# Phosphorylation sites in human MDA-MB-231 breast cancer cells lacking spinophilin (PPP1R9B) compared with parental cells

Spinophilin, encoded by PPP1R9B, is a scaffold and regulatory subunit that targets protein phosphatase 1 to specific substrates; this study identifies the DNA repair protein BRCA1 as one of them. PPP1R9B was disrupted by CRISPR with two separate guides in the triple-negative breast cancer line MDA-MB-231, and the knockout cells were compared with unedited parental cells. Phosphopeptides were enriched from digested whole-cell protein on iron-loaded beads and quantified label-free.

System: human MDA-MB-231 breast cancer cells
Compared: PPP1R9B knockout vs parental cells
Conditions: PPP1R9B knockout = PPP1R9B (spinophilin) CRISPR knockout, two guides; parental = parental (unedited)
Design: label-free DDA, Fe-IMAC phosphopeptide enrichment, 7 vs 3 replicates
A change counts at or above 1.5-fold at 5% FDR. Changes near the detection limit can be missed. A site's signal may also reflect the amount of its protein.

Of 9997 phosphorylation sites tested, 24 were higher and 23 lower in “PPP1R9B knockout” than in “parental”.

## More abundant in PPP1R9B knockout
PRRC2C S926, Protein PRRC2C [Q9Y520]: 28-fold, 5/5 agree
HNRNPU S271, Heterogeneous nuclear ribonucleoprotein U [Q00839]: 17-fold, 7/7 agree
MMTAG2 T219, Multiple myeloma tumor-associated protein 2 [Q9BU76]: 15-fold, 6/6 agree
SRRM2 S1233, Serine/arginine repetitive matrix protein 2 [Q9UQ35]: 13-fold, 7/7 agree
MSH6 S309, DNA mismatch repair protein Msh6 [P52701]: 11-fold, 7/7 agree
NUMB S634, Protein numb homolog [P49757]: 10-fold, 7/7 agree
SRRM2 S1718 and/or T1720, Serine/arginine repetitive matrix protein 2 [Q9UQ35]: 7.3-fold, 5/5 agree
NGFR T293, Tumor necrosis factor receptor superfamily member 16 [P08138]: 7.1-fold, 3/3 agree
SLC17A5 S3, Sialin [Q9NRA2]: 6.1-fold, 5/5 agree
PPP1R2B S121, Protein phosphatase inhibitor 2 family member B [Q6NXS1]: 5.8-fold, 4/4 agree
TOP2A S1469, DNA topoisomerase 2-alpha [P11388]: 5.8-fold, 7/7 agree
OCIAD1 S108, OCIA domain-containing protein 1 [Q9NX40]: 4.8-fold, 7/7 agree
CDK18 S89, Cyclin-dependent kinase 18 [Q07002]: 4.4-fold, 4/4 agree
CLIC3 S49, Chloride intracellular channel protein 3 [O95833]: 4.3-fold, 4/4 agree
KRT8 S24, Keratin, type II cytoskeletal 8 [P05787]: 4.1-fold, 4/4 agree
ORC1 S273, Origin recognition complex subunit 1 [Q13415]: 3.9-fold, 6/6 agree
UNG T60, Uracil-DNA glycosylase [P13051]: 3.8-fold, 7/7 agree
CLSPN S83, Claspin [Q9HAW4]: 3.7-fold, 7/7 agree
RPL34 S12, Large ribosomal subunit protein eL34 [P49207]: 3.6-fold, 7/7 agree
SUPT16H S982, FACT complex subunit SPT16 [Q9Y5B9]: 3.2-fold, 6/6 agree
HNRNPL S52, Heterogeneous nuclear ribonucleoprotein L [P14866]: 3.2-fold, 5/5 agree
ZNF367 S310, Zinc finger protein 367 [Q7RTV3]: 3.1-fold, 7/7 agree
SNX1 S72, Sorting nexin-1 [Q13596]: 3.1-fold, 6/6 agree
TMPO S67, Lamina-associated polypeptide 2, isoform alpha [P42166]: 2.7-fold, 7/7 agree

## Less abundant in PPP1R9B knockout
MCM4 S3, DNA replication licensing factor MCM4 [P33991]: 16-fold, 5/5 agree
ICAM1 T530, Intercellular adhesion molecule 1 [P05362]: 16-fold, 3/3 agree
SQSTM1 S361, Sequestosome-1 [Q13501]: 15-fold, 4/4 agree
SQSTM1 S366, Sequestosome-1 [Q13501]: 14-fold, 6/6 agree
CEBPD S191, CCAAT/enhancer-binding protein delta [P49716]: 7.8-fold, 6/6 agree
ZNF22 S49, Zinc finger protein 22 [P17026]: 6.3-fold, 7/7 agree
TNIP1 S77 and/or S82, TNFAIP3-interacting protein 1 [Q15025]: 6.1-fold, 2/2 agree
ABCA1 S1296, Phospholipid-transporting ATPase ABCA1 [O95477]: 5.4-fold, 4/4 agree
REEP3 S152, Receptor expression-enhancing protein 3 [Q6NUK4]: 4.9-fold, 4/4 agree
RBM7 S136, RNA-binding protein 7 [Q9Y580]: 4.9-fold, 5/5 agree
MISP S394, Mitotic interactor and substrate of PLK1 [Q8IVT2]: 4.2-fold, 5/5 agree
ATF2 T71, Cyclic AMP-dependent transcription factor ATF-2 [P15336]: 4.2-fold, 3/3 agree
RAB7A S72, Ras-related protein Rab-7a [P51149]: 4-fold, 7/7 agree
ZBTB38 S130, Zinc finger and BTB domain-containing protein 38 [Q8NAP3]: 3.4-fold, 7/7 agree
RHBDF2 S90, Inactive rhomboid protein 2 [Q6PJF5]: 3.4-fold, 6/6 agree
VIM S430, Vimentin [P08670]: 3.4-fold, 7/7 agree
UBA52 S57, Ubiquitin-ribosomal protein eL40 fusion protein [P62987]: 3.3-fold, 6/6 agree
LARP7 S300, La-related protein 7 [Q4G0J3]: 3.3-fold, 4/4 agree
COIL T122, Coilin [P38432]: 3-fold, 6/6 agree
SQSTM1 T269, Sequestosome-1 [Q13501]: 2.9-fold, 7/7 agree
CDC42EP4 S64, Cdc42 effector protein 4 [Q9H3Q1]: 2.9-fold, 6/6 agree
TOMM22 S15, Mitochondrial import receptor subunit TOM22 homolog [Q9NS69]: 2.9-fold, 7/7 agree
ATRX S1061, Transcriptional regulator ATRX [P46100]: 2.6-fold, 7/7 agree

Sites that rise in the knockout are concentrated on nuclear RNA-processing and DNA replication or repair proteins, such as two SRRM2 sites, HNRNPU, HNRNPL, MSH6, TOP2A, ORC1, CLSPN and UNG. Among the sites that fall are three on sequestosome-1 (SQSTM1) and sites on ICAM1, TNIP1 and CEBPD, proteins linked to inflammatory NF-κB signalling. Site intensities are not corrected for the amount of each protein, so some shifts may reflect changes in expression rather than in phosphorylation. The replicates (seven knockout, three parental) are repeat samples of a single cell line, not independent individuals.